Mycobacterium tuberculosis 8-oxo-(d)GTP phosphatase (mutT1)

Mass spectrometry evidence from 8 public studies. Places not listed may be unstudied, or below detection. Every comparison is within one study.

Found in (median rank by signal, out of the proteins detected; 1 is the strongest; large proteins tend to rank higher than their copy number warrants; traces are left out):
- cultured cells | no. 1300 of 2300 (8 studies, middle half 1000 to 1500)

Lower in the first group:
- Mycobacterium tuberculosis H37Rv cultures in Sauton's medium | zinc-limited vs zinc-replete medium | 9x (n=3)
- Mycobacterium tuberculosis H37Ra cells grown in 7H9 medium with OADC | corramycin (0.125x MIC, 5 d) vs DMSO | 1.5x (n=4)